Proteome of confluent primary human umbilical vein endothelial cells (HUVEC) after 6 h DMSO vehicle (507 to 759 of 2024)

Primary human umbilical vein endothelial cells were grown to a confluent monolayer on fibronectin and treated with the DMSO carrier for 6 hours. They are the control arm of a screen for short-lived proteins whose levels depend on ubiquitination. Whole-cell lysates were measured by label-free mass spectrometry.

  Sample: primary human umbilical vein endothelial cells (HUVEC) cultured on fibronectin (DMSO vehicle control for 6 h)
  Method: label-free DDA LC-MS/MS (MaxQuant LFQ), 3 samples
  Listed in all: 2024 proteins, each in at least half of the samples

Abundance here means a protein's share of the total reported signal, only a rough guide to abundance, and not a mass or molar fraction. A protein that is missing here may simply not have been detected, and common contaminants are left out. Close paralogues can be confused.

| Rank | Gene | Protein name | Abundance (%) | Found in |
| --- | --- | --- | --- | --- |
| 507 | UGDH | UDP-glucose 6-dehydrogenase | 0.039 | 3/3 |
| 508 | MARCKSL1 | MARCKS-related protein | 0.039 | 3/3 |
| 509 | PSMC4 | 26S proteasome regulatory subunit 6B | 0.039 | 3/3 |
| 510 | ANXA4 | Annexin A4 | 0.039 | 3/3 |
| 511 | IFI16 | Gamma-interferon-inducible protein 16 | 0.039 | 3/3 |
| 512 | ESD | S-formylglutathione hydrolase | 0.039 | 3/3 |
| 513 | REEP5 | Receptor expression-enhancing protein 5 | 0.039 | 3/3 |
| 514 | ATP1B3 | Sodium/potassium-transporting ATPase subunit beta-3 | 0.039 | 3/3 |
| 515 | SRSF6 | Serine/arginine-rich splicing factor 6 | 0.039 | 3/3 |
| 516 | IDH2 | Isocitrate dehydrogenase [NADP], mitochondrial | 0.039 | 3/3 |
| 517 | EIF4A2 | Eukaryotic initiation factor 4A-II | 0.039 | 3/3 |
| 518 | SUB1 | Activated RNA polymerase II transcriptional coactivator p15 | 0.039 | 3/3 |
| 519 | SEC22B | Vesicle-trafficking protein SEC22b | 0.039 | 3/3 |
| 520 | SEC31A | Protein transport protein Sec31A | 0.039 | 3/3 |
| 521 | SOD1 | Superoxide dismutase [Cu-Zn] | 0.038 | 3/3 |
| 522 | EPRS1 | Bifunctional glutamate/proline--tRNA ligase | 0.038 | 3/3 |
| 523 | GNPDA1 | Glucosamine-6-phosphate deaminase 1 | 0.038 | 2/3 |
| 524 | TBCA | Tubulin-specific chaperone A | 0.038 | 3/3 |
| 525 | TXNDC17 | Thioredoxin domain-containing protein 17 | 0.038 | 3/3 |
| 526 | IPO5 | Importin-5 | 0.038 | 3/3 |
| 527 | SNX3 | Sorting nexin-3 | 0.038 | 3/3 |
| 528 | FBLIM1 | Filamin-binding LIM protein 1 | 0.038 | 3/3 |
| 529 | SWAP70 | Switch-associated protein 70 | 0.038 | 3/3 |
| 530 | VAMP5 | Vesicle-associated membrane protein 5 | 0.038 | 3/3 |
| 531 | ATP5F1D | ATP synthase F(1) complex subunit delta, mitochondrial | 0.037 | 3/3 |
| 532 | OLA1 | Obg-like ATPase 1 | 0.037 | 3/3 |
| 533 | EWSR1 | RNA-binding protein EWS | 0.037 | 3/3 |
| 534 | EFHD2 | EF-hand domain-containing protein D2 | 0.037 | 3/3 |
| 535 | PLOD1 | Procollagen-lysine,2-oxoglutarate 5-dioxygenase 1 | 0.037 | 3/3 |
| 536 | PEPD | Xaa-Pro dipeptidase | 0.037 | 3/3 |
| 537 | DTYMK | Thymidylate kinase | 0.037 | 3/3 |
| 538 | NECTIN2 | Nectin-2 | 0.037 | 3/3 |
| 539 | SPARC | SPARC | 0.037 | 3/3 |
| 540 | UQCRC1 | Cytochrome b-c1 complex subunit 1, mitochondrial | 0.037 | 3/3 |
| 541 | ATP5F1C | ATP synthase F(1) complex subunit gamma, mitochondrial | 0.037 | 3/3 |
| 542 | RPL30 | Large ribosomal subunit protein eL30 | 0.037 | 3/3 |
| 543 | CTTN | Src substrate cortactin | 0.037 | 3/3 |
| 544 | EIF3C/EIF3CL | Eukaryotic translation initiation factor 3 subunit C | 0.037 | 3/3 |
| 545 | LMAN1 | Protein ERGIC-53 | 0.036 | 3/3 |
| 546 | PRMT1 | Protein arginine N-methyltransferase 1 | 0.036 | 3/3 |
| 547 | NANS | N-acetylneuraminate-9-phosphate synthase | 0.036 | 3/3 |
| 548 | PSMD11 | 26S proteasome non-ATPase regulatory subunit 11 | 0.036 | 3/3 |
| 549 | SSBP1 | Single-stranded DNA-binding protein, mitochondrial | 0.036 | 3/3 |
| 550 | RPL36A | Large ribosomal subunit protein eL42 | 0.036 | 3/3 |
| 551 | RPL35A | Large ribosomal subunit protein eL33 | 0.036 | 3/3 |
| 552 | RUVBL2 | RuvB-like 2 | 0.036 | 3/3 |
| 553 | MIF | Macrophage migration inhibitory factor | 0.036 | 2/3 |
| 554 | NPEPPS | Puromycin-sensitive aminopeptidase | 0.036 | 3/3 |
| 555 | PGM3 | Phosphoacetylglucosamine mutase | 0.036 | 3/3 |
| 556 | PSMB1 | Proteasome subunit beta type-1 | 0.036 | 3/3 |
| 557 | PSMB7 | Proteasome subunit beta type-7 | 0.035 | 3/3 |
| 558 | CTNNB1 | Catenin beta-1 | 0.035 | 3/3 |
| 559 | AP2A1 | AP-2 complex subunit alpha-1 | 0.035 | 3/3 |
| 560 | KIF5B | Kinesin-1 heavy chain | 0.035 | 3/3 |
| 561 | ACAT1 | Acetyl-CoA acetyltransferase, mitochondrial | 0.035 | 3/3 |
| 562 | CTSC | Dipeptidyl peptidase 1 | 0.035 | 3/3 |
| 563 | RALA | Ras-related protein Ral-A | 0.035 | 3/3 |
| 564 | PARP1 | Poly [ADP-ribose] polymerase 1 | 0.035 | 3/3 |
| 565 | AK2 | Adenylate kinase 2, mitochondrial | 0.035 | 3/3 |
| 566 | ANXA11 | Annexin A11 | 0.035 | 3/3 |
| 567 | TPD52L2 | Tumor protein D54 | 0.035 | 3/3 |
| 568 | MANF | Mesencephalic astrocyte-derived neurotrophic factor | 0.035 | 3/3 |
| 569 | PFKL | ATP-dependent 6-phosphofructokinase, liver type | 0.035 | 3/3 |
| 570 | RUVBL1 | RuvB-like 1 | 0.034 | 3/3 |
| 571 | LAMP2 | Lysosome-associated membrane glycoprotein 2 | 0.034 | 3/3 |
| 572 | EIF3B | Eukaryotic translation initiation factor 3 subunit B | 0.034 | 3/3 |
| 573 | HNRNPC | Heterogeneous nuclear ribonucleoproteins C1/C2 | 0.034 | 3/3 |
| 574 | DDX3X | ATP-dependent RNA helicase DDX3X | 0.034 | 3/3 |
| 575 | GNS | N-acetylglucosamine-6-sulfatase | 0.034 | 3/3 |
| 576 | CBX3 | Chromobox protein homolog 3 | 0.034 | 3/3 |
| 577 | HNRNPF | Heterogeneous nuclear ribonucleoprotein F | 0.034 | 3/3 |
| 578 | VASP | Vasodilator-stimulated phosphoprotein | 0.034 | 3/3 |
| 579 | RPN2 | Dolichyl-diphosphooligosaccharide--protein glycosyltransferase subunit 2 | 0.034 | 3/3 |
| 580 | TPT1 | Translationally-controlled tumor protein | 0.034 | 3/3 |
| 581 | HDLBP | Vigilin | 0.034 | 3/3 |
| 582 | ITGA2 | Integrin alpha-2 | 0.034 | 3/3 |
| 583 | EIF3A | Eukaryotic translation initiation factor 3 subunit A | 0.034 | 3/3 |
| 584 | MAPK1 | Mitogen-activated protein kinase 1 | 0.034 | 3/3 |
| 585 | CAPN1 | Calpain-1 catalytic subunit | 0.034 | 3/3 |
| 586 | CCN2 | CCN family member 2 | 0.034 | 3/3 |
| 587 | TBCB | Tubulin-folding cofactor B | 0.034 | 3/3 |
| 588 | PLEC | Plectin | 0.033 | 3/3 |
| 589 | EIF6 | Eukaryotic translation initiation factor 6 | 0.033 | 3/3 |
| 590 | EIF3I | Eukaryotic translation initiation factor 3 subunit I | 0.033 | 3/3 |
| 591 | PSMD6 | 26S proteasome non-ATPase regulatory subunit 6 | 0.033 | 3/3 |
| 592 | RARS1 | Arginine--tRNA ligase, cytoplasmic | 0.033 | 3/3 |
| 593 | LRPPRC | Leucine-rich PPR motif-containing protein, mitochondrial | 0.033 | 3/3 |
| 594 | VARS1 | Valine--tRNA ligase | 0.033 | 3/3 |
| 595 | PPP2CA/PPP2CB | Serine/threonine-protein phosphatase 2A catalytic subunit alpha isoform | 0.033 | 3/3 |
| 596 | TPM1 | Tropomyosin alpha-1 chain | 0.033 | 3/3 |
| 597 | RAC2 | Ras-related C3 botulinum toxin substrate 2 | 0.033 | 2/3 |
| 598 | AP1B1 | AP-1 complex subunit beta-1 | 0.033 | 3/3 |
| 599 | ESYT1 | Extended synaptotagmin-1 | 0.033 | 3/3 |
| 600 | BZW1 | eIF5-mimic protein 2 | 0.033 | 3/3 |
| 601 | MARS1 | Methionine--tRNA ligase, cytoplasmic | 0.033 | 3/3 |
| 602 | GLRX3 | Glutaredoxin-3 | 0.033 | 3/3 |
| 603 | TPM2 | Tropomyosin beta chain | 0.032 | 3/3 |
| 604 | PSME2 | Proteasome activator complex subunit 2 | 0.032 | 3/3 |
| 605 | COX5B | Cytochrome c oxidase subunit 5B, mitochondrial | 0.032 | 3/3 |
| 606 | SF1 | Splicing factor 1 | 0.032 | 3/3 |
| 607 | PSMC6 | 26S proteasome regulatory subunit 10B | 0.032 | 3/3 |
| 608 | ERP44 | Endoplasmic reticulum resident protein 44 | 0.032 | 3/3 |
| 609 | ADH5 | Alcohol dehydrogenase class-3 | 0.032 | 3/3 |
| 610 | SLC16A1 | Monocarboxylate transporter 1 | 0.032 | 3/3 |
| 611 | PSMD1 | 26S proteasome non-ATPase regulatory subunit 1 | 0.032 | 3/3 |
| 612 | DNAJC8 | DnaJ homolog subfamily C member 8 | 0.032 | 3/3 |
| 613 | WASHC4 | WASH complex subunit 4 | 0.032 | 3/3 |
| 614 | CPPED1 | Serine/threonine-protein phosphatase CPPED1 | 0.032 | 3/3 |
| 615 | PCMT1 | Protein-L-isoaspartate(D-aspartate) O-methyltransferase | 0.032 | 3/3 |
| 616 | EIF3D | Eukaryotic translation initiation factor 3 subunit D | 0.031 | 3/3 |
| 617 | BLMH | Bleomycin hydrolase | 0.031 | 3/3 |
| 618 | ILF2 | Interleukin enhancer-binding factor 2 | 0.031 | 3/3 |
| 619 | CDK1 | Cyclin-dependent kinase 1 | 0.031 | 3/3 |
| 620 | EIF4B | Eukaryotic translation initiation factor 4B | 0.031 | 3/3 |
| 621 | DDX1 | ATP-dependent RNA helicase DDX1 | 0.031 | 3/3 |
| 622 | ATP5PD | ATP synthase peripheral stalk subunit d, mitochondrial | 0.031 | 3/3 |
| 623 | LYPLA2 | Acyl-protein thioesterase 2 | 0.031 | 2/3 |
| 624 | CNPY2 | Protein canopy homolog 2 | 0.031 | 3/3 |
| 625 | PSMC5 | 26S proteasome regulatory subunit 8 | 0.031 | 3/3 |
| 626 | CORO1B | Coronin-1B | 0.031 | 3/3 |
| 627 | HARS1 | Histidine--tRNA ligase, cytoplasmic | 0.031 | 3/3 |
| 628 | DDB1 | DNA damage-binding protein 1 | 0.031 | 3/3 |
| 629 | ACE | Angiotensin-converting enzyme | 0.031 | 3/3 |
| 630 | ERP29 | Endoplasmic reticulum resident protein 29 | 0.031 | 3/3 |
| 631 | PSMD13 | 26S proteasome non-ATPase regulatory subunit 13 | 0.031 | 3/3 |
| 632 | DCTN2 | Dynactin subunit 2 | 0.031 | 3/3 |
| 633 | SDHA | Succinate dehydrogenase [ubiquinone] flavoprotein subunit, mitochondrial | 0.031 | 3/3 |
| 634 | PIR | Pirin | 0.03 | 3/3 |
| 635 | CTBP2 | C-terminal-binding protein 2 | 0.03 | 3/3 |
| 636 | PSMD7 | 26S proteasome non-ATPase regulatory subunit 7 | 0.03 | 3/3 |
| 637 | ABCE1 | ATP-binding cassette sub-family E member 1 | 0.03 | 3/3 |
| 638 | PLOD2 | Procollagen-lysine,2-oxoglutarate 5-dioxygenase 2 | 0.03 | 3/3 |
| 639 | EIF3G | Eukaryotic translation initiation factor 3 subunit G | 0.03 | 3/3 |
| 640 | PFAS | Phosphoribosylformylglycinamidine synthase | 0.03 | 3/3 |
| 641 | PITPNB | Phosphatidylinositol transfer protein beta isoform | 0.03 | 3/3 |
| 642 | RAB2A | Ras-related protein Rab-2A | 0.03 | 3/3 |
| 643 | COX4I1 | Cytochrome c oxidase subunit 4 isoform 1, mitochondrial | 0.03 | 3/3 |
| 644 | PXN | Paxillin | 0.03 | 3/3 |
| 645 | SCARB2 | Lysosome membrane protein 2 | 0.03 | 3/3 |
| 646 | CLU | Clusterin | 0.03 | 3/3 |
| 647 | RPS4Y1 | Small ribosomal subunit protein eS4, Y isoform 1 | 0.03 | 3/3 |
| 648 | GARS1 | Glycine--tRNA ligase | 0.03 | 3/3 |
| 649 | TARDBP | TAR DNA-binding protein 43 | 0.03 | 3/3 |
| 650 | HK1 | Hexokinase-1 | 0.03 | 3/3 |
| 651 | PSMB5 | Proteasome subunit beta type-5 | 0.029 | 3/3 |
| 652 | ATP5MG | ATP synthase F(0) complex subunit g, mitochondrial | 0.029 | 3/3 |
| 653 | PSMD10 | 26S proteasome non-ATPase regulatory subunit 10 | 0.029 | 3/3 |
| 654 | TFG | Protein TFG | 0.029 | 3/3 |
| 655 | DDAH2 | Putative hydrolase DDAH2 | 0.029 | 3/3 |
| 656 | CAND1 | Cullin-associated NEDD8-dissociated protein 1 | 0.029 | 3/3 |
| 657 | STAT3 | Signal transducer and activator of transcription 3 | 0.029 | 3/3 |
| 658 | TMX1 | Thioredoxin-related transmembrane protein 1 | 0.029 | 3/3 |
| 659 | HMGB3 | High mobility group protein B3 | 0.029 | 3/3 |
| 660 | PITRM1 | Presequence protease, mitochondrial | 0.029 | 3/3 |
| 661 | GLS | Glutaminase kidney isoform, mitochondrial | 0.029 | 3/3 |
| 662 | AK1 | Adenylate kinase isoenzyme 1 | 0.029 | 3/3 |
| 663 | CNDP2 | Cytosolic non-specific dipeptidase | 0.029 | 3/3 |
| 664 | NEDD8 | Ubiquitin-like protein NEDD8 | 0.029 | 3/3 |
| 665 | DNAJB4 | DnaJ homolog subfamily B member 4 | 0.029 | 3/3 |
| 666 | ELOB | Elongin-B | 0.029 | 3/3 |
| 667 | DBN1 | Drebrin | 0.029 | 3/3 |
| 668 | IGF2BP3 | Insulin-like growth factor 2 mRNA-binding protein 3 | 0.029 | 3/3 |
| 669 | ATIC | Bifunctional purine biosynthesis protein ATIC | 0.029 | 3/3 |
| 670 | ETFB | Electron transfer flavoprotein subunit beta | 0.029 | 3/3 |
| 671 | UGP2 | UTP--glucose-1-phosphate uridylyltransferase | 0.028 | 3/3 |
| 672 | USP14 | Ubiquitin carboxyl-terminal hydrolase 14 | 0.028 | 3/3 |
| 673 | ERO1A | ERO1-like protein alpha | 0.028 | 3/3 |
| 674 | USO1 | General vesicular transport factor p115 | 0.028 | 3/3 |
| 675 | JUP | Junction plakoglobin | 0.028 | 3/3 |
| 676 | CBR1 | Carbonyl reductase [NADPH] 1 | 0.028 | 2/3 |
| 677 | EIF3H | Eukaryotic translation initiation factor 3 subunit H | 0.028 | 3/3 |
| 678 | USP5 | Ubiquitin carboxyl-terminal hydrolase 5 | 0.028 | 3/3 |
| 679 | GRHPR | Glyoxylate reductase/hydroxypyruvate reductase | 0.028 | 3/3 |
| 680 | ANXA7 | Annexin A7 | 0.028 | 3/3 |
| 681 | GLG1 | Golgi apparatus protein 1 | 0.028 | 3/3 |
| 682 | RPS28 | Small ribosomal subunit protein eS28 | 0.028 | 3/3 |
| 683 | SCP2 | Sterol carrier protein 2 | 0.028 | 3/3 |
| 684 | KTN1 | Kinectin | 0.028 | 3/3 |
| 685 | SARS1 | Serine--tRNA ligase, cytoplasmic | 0.028 | 3/3 |
| 686 | DHX9 | ATP-dependent RNA helicase A | 0.028 | 3/3 |
| 687 | HEXB | Beta-hexosaminidase subunit beta | 0.027 | 3/3 |
| 688 | HPRT1 | Hypoxanthine-guanine phosphoribosyltransferase | 0.027 | 3/3 |
| 689 | SPTBN1 | Spectrin beta chain, non-erythrocytic 1 | 0.027 | 3/3 |
| 690 | TUBB3 | Tubulin beta-3 chain | 0.027 | 3/3 |
| 691 | HDGF | Hepatoma-derived growth factor | 0.027 | 3/3 |
| 692 | VPS29 | Vacuolar protein sorting-associated protein 29 | 0.027 | 3/3 |
| 693 | TMEM109 | Voltage-gated monoatomic cation channel TMEM109 | 0.027 | 3/3 |
| 694 | G3BP1 | Ras GTPase-activating protein-binding protein 1 | 0.027 | 3/3 |
| 695 | DDOST | Dolichyl-diphosphooligosaccharide--protein glycosyltransferase 48 kDa subunit | 0.027 | 3/3 |
| 696 | PPP1CB | Serine/threonine-protein phosphatase PP1-beta catalytic subunit | 0.027 | 3/3 |
| 697 | RNPEP | Aminopeptidase B | 0.027 | 3/3 |
| 698 | LIMS1 | LIM and senescent cell antigen-like-containing domain protein 1 | 0.027 | 3/3 |
| 699 | FERMT2 | Fermitin family homolog 2 | 0.027 | 3/3 |
| 700 | FARSB | Phenylalanine--tRNA ligase beta subunit | 0.027 | 3/3 |
| 701 | PRKAR2A | cAMP-dependent protein kinase type II-alpha regulatory subunit | 0.027 | 3/3 |
| 702 | ADSL | Adenylosuccinate lyase | 0.027 | 3/3 |
| 703 | ACO1 | Cytoplasmic aconitate hydratase | 0.027 | 3/3 |
| 704 | TICAM2/TMED7 | TIR domain-containing adapter molecule 2 | 0.027 | 3/3 |
| 705 | SPTAN1 | Spectrin alpha chain, non-erythrocytic 1 | 0.027 | 3/3 |
| 706 | HSPH1 | Heat shock protein 105 kDa | 0.027 | 3/3 |
| 707 | DBI | Acyl-CoA-binding protein | 0.027 | 3/3 |
| 708 | MAPK3 | Mitogen-activated protein kinase 3 | 0.026 | 3/3 |
| 709 | DUT | Deoxyuridine 5'-triphosphate nucleotidohydrolase, mitochondrial | 0.026 | 3/3 |
| 710 | MT-CO2 | Cytochrome c oxidase subunit 2 | 0.026 | 3/3 |
| 711 | TRIM25 | E3 ubiquitin/ISG15 ligase TRIM25 | 0.026 | 3/3 |
| 712 | XPO1 | Exportin-1 | 0.026 | 3/3 |
| 713 | PSMD3 | 26S proteasome non-ATPase regulatory subunit 3 | 0.026 | 3/3 |
| 714 | PSMB3 | Proteasome subunit beta type-3 | 0.026 | 3/3 |
| 715 | CYB5B | Cytochrome b5 type B | 0.026 | 3/3 |
| 716 | DLST | Dihydrolipoyllysine-residue succinyltransferase component of 2-oxoglutarate dehydrogenase complex, mitochondrial | 0.026 | 3/3 |
| 717 | DEK | Protein DEK | 0.026 | 3/3 |
| 718 | UBE2I | SUMO-conjugating enzyme UBC9 | 0.026 | 3/3 |
| 719 | TARS1 | Threonine--tRNA ligase 1, cytoplasmic | 0.026 | 3/3 |
| 720 | PRKAR1A | cAMP-dependent protein kinase type I-alpha regulatory subunit | 0.026 | 3/3 |
| 721 | ARRB1 | Beta-arrestin-1 | 0.026 | 3/3 |
| 722 | SNX6 | Sorting nexin-6 | 0.026 | 3/3 |
| 723 | NUDT21 | Cleavage and polyadenylation specificity factor subunit 5 | 0.026 | 3/3 |
| 724 | QARS1 | Glutamine--tRNA ligase | 0.026 | 3/3 |
| 725 | ACAT2 | Acetyl-CoA acetyltransferase, cytosolic | 0.026 | 3/3 |
| 726 | PABPC4 | Polyadenylate-binding protein 4 | 0.026 | 3/3 |
| 727 | GIMAP8 | GTPase IMAP family member 8 | 0.025 | 3/3 |
| 728 | SNRPD3 | Small nuclear ribonucleoprotein Sm D3 | 0.025 | 3/3 |
| 729 | U2AF1 | Splicing factor U2AF 35 kDa subunit | 0.025 | 3/3 |
| 730 | ALDH18A1 | Delta-1-pyrroline-5-carboxylate synthase | 0.025 | 3/3 |
| 731 | TRAP1 | Heat shock protein 75 kDa, mitochondrial | 0.025 | 3/3 |
| 732 | SCRN1 | Secernin-1 | 0.025 | 3/3 |
| 733 | DECR1 | 2,4-dienoyl-CoA reductase [(3E)-enoyl-CoA-producing], mitochondrial | 0.025 | 3/3 |
| 734 | PFDN2 | Prefoldin subunit 2 | 0.025 | 3/3 |
| 735 | CORO1C | Coronin-1C | 0.025 | 3/3 |
| 736 | RBM3 | RNA-binding protein 3 | 0.025 | 3/3 |
| 737 | DYNC1I2 | Cytoplasmic dynein 1 intermediate chain 2 | 0.025 | 3/3 |
| 738 | MOGS | Mannosyl-oligosaccharide glucosidase | 0.025 | 3/3 |
| 739 | CCN1 | CCN family member 1 | 0.025 | 3/3 |
| 740 | RCN3 | Reticulocalbin-3 | 0.025 | 3/3 |
| 741 | UBE2D3/UBE2D2 | Ubiquitin-conjugating enzyme E2 D3 | 0.025 | 2/3 |
| 742 | SNX1 | Sorting nexin-1 | 0.025 | 3/3 |
| 743 | EIF5 | Eukaryotic translation initiation factor 5 | 0.025 | 3/3 |
| 744 | ATP2A2 | Sarcoplasmic/endoplasmic reticulum calcium ATPase 2 | 0.025 | 3/3 |
| 745 | GOLGA3 | Golgin subfamily A member 3 | 0.025 | 3/3 |
| 746 | ANXA3 | Annexin A3 | 0.025 | 3/3 |
| 747 | VAPA | Vesicle-associated membrane protein-associated protein A | 0.025 | 3/3 |
| 748 | DDX6 | Probable ATP-dependent RNA helicase DDX6 | 0.025 | 3/3 |
| 749 | GSPT1/GSPT2 | Eukaryotic peptide chain release factor GTP-binding subunit ERF3A | 0.025 | 3/3 |
| 750 | ME1 | NADP-dependent malic enzyme | 0.025 | 3/3 |
| 751 | UROD | Uroporphyrinogen decarboxylase | 0.025 | 3/3 |
| 752 | ATP6V1A | V-type proton ATPase catalytic subunit A | 0.025 | 3/3 |
| 753 | STAB1 | Stabilin-1 | 0.025 | 3/3 |
| 754 | SMS | Spermine synthase | 0.025 | 3/3 |
| 755 | METTL26 | Methyltransferase-like 26 | 0.024 | 2/3 |
| 756 | STAM | Signal transducing adapter molecule 1 | 0.024 | 3/3 |
| 757 | RPS27 | Small ribosomal subunit protein eS27 | 0.024 | 3/3 |
| 758 | MCM7 | DNA replication licensing factor MCM7 | 0.024 | 3/3 |
| 759 | PTGR1 | Prostaglandin reductase 1 | 0.024 | 3/3 |